== Coatomer subunit delta (arcn1b), Danio rerio ==

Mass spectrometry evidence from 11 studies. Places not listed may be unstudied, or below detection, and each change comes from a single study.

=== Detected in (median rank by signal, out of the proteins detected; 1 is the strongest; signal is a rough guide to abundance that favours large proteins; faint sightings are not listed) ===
- PAC2 cells [rank 640 of 6400 (1 study)]
- embryo [rank 540 of 2700 (2 studies, 350 to 720)]
- larva [rank 490 of 1300 (1 study)]
- atrium [rank 1100 of 5300 (1 study)]
- ventricle [rank 1200 of 5000 (1 study)]
- liver [rank 1200 of 5200 (1 study)]
- endothelial cells [rank 850 of 2000 (1 study)]
- sperm [rank 1300 of 4700 (1 study)]
- gastrointestinal tract [rank 1000 of 1700 (1 study)]
- eye [rank 1400 of 2700 (1 study)]
- larval trunk [rank 2400 of 5700 (1 study)]